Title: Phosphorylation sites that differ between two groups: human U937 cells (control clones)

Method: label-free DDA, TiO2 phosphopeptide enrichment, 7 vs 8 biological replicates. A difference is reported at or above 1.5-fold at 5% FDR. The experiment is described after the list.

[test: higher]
{"gene": "IKBKB", "site": "S675", "accession": "O14920", "fold": "13x", "consistent_replicates": "6/6"}
{"gene": "NMT1", "site": "S83", "accession": "P30419", "fold": "7.8x", "consistent_replicates": "6/6"}
{"gene": "CTPS1", "site": "S587", "accession": "P17812", "fold": "7.6x", "consistent_replicates": "7/7"}
{"gene": "ATF2", "site": "S90", "accession": "P15336", "fold": "6.6x", "consistent_replicates": "5/5"}
{"gene": "JUN", "site": "S63", "accession": "P05412", "fold": "5x", "consistent_replicates": "6/6"}
{"gene": "PAK2", "site": "S58", "accession": "Q13177", "fold": "4.9x", "consistent_replicates": "7/7"}
{"gene": "EIF1", "site": "S9", "accession": "P41567", "fold": "4.8x", "consistent_replicates": "6/6"}
{"gene": "MYCBP2", "site": "S1624", "accession": "O75592", "fold": "4.6x", "consistent_replicates": "6/6"}
{"gene": "UBASH3B", "site": "S377", "accession": "Q8TF42", "fold": "4.4x", "consistent_replicates": "6/6"}
{"gene": "VIM", "site": "S430", "accession": "P08670", "fold": "4.3x", "consistent_replicates": "7/7"}
{"gene": "TRRAP", "site": "S2051", "accession": "Q9Y4A5", "fold": "4.1x", "consistent_replicates": "5/5"}
{"gene": "VSIR", "site": "S235", "accession": "Q9H7M9", "fold": "3.9x", "consistent_replicates": "5/5"}
{"gene": "APBB2", "site": "S123", "accession": "Q92870", "fold": "3.9x", "consistent_replicates": "6/6"}
{"gene": "GORASP2", "site": "T222", "accession": "Q9H8Y8", "fold": "3.8x", "consistent_replicates": "6/6"}
{"gene": "EIF2AK3", "site": "S715", "accession": "Q9NZJ5", "fold": "3.8x", "consistent_replicates": "7/7"}
{"gene": "OGT", "site": "S20", "accession": "O15294", "fold": "3.8x", "consistent_replicates": "4/4"}
{"gene": "MYO9B", "site": "T1271", "accession": "Q13459", "fold": "3.8x", "consistent_replicates": "6/6"}
{"gene": "SCAF8", "site": "S779", "accession": "Q9UPN6", "fold": "3.6x", "consistent_replicates": "6/6"}
{"gene": "PPP1R9B", "site": "S100", "accession": "Q96SB3", "fold": "3.6x", "consistent_replicates": "7/7"}
{"gene": "PEAK1", "site": "S861", "accession": "Q9H792", "fold": "3.6x", "consistent_replicates": "6/6"}
{"gene": "FCHO1", "site": "S427", "accession": "O14526", "fold": "3.5x", "consistent_replicates": "5/5"}
{"gene": "AHNAK", "site": "T3716", "accession": "Q09666", "fold": "3.4x", "consistent_replicates": "6/6"}
{"gene": "PRRC2A", "site": "S166", "accession": "P48634", "fold": "3.3x", "consistent_replicates": "6/6"}
{"gene": "HSPB1", "site": "S176", "accession": "P04792", "fold": "3.1x", "consistent_replicates": "6/6"}
{"gene": "MRC2", "site": "S1457", "accession": "Q9UBG0", "fold": "3.1x", "consistent_replicates": "6/6"}
{"gene": "UCHL3", "site": "S161", "accession": "P15374", "fold": "2.8x", "consistent_replicates": "7/7"}
{"gene": "RACGAP1", "site": "S203", "accession": "Q9H0H5", "fold": "2.8x", "consistent_replicates": "6/6"}

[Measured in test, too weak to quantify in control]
{"gene": "TANK", "residue": "S384", "accession": "Q92844", "replicates_detected": "6/7"}
{"gene": "TOM1L2", "residue": "S457", "accession": "Q6ZVM7", "replicates_detected": "6/7"}
{"gene": "IKBKB", "residue": "S697", "accession": "O14920", "replicates_detected": "6/7"}

What differed: TNF (15 min) vs untreated. Human U937 monocytic cells (mock-edited control clones) were stimulated with TNF for 15 minutes and compared with untreated cells at the same time point. Phosphopeptides were enriched on titanium dioxide and measured by label-free mass spectrometry. Within minutes, TNF binding to TNFR1 assembles a signalling complex that activates the IKK complex, which drives NF-κB, and also activates the JNK and p38 MAP kinase pathways.

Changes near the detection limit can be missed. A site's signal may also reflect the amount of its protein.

The increased sites read like a textbook early TNF response. They include sites on the IKK catalytic subunit IKBKB (S675 and S697) and on the NF-κB adaptor TANK. There are also JNK/p38 targets such as JUN S63 and ATF2 S90.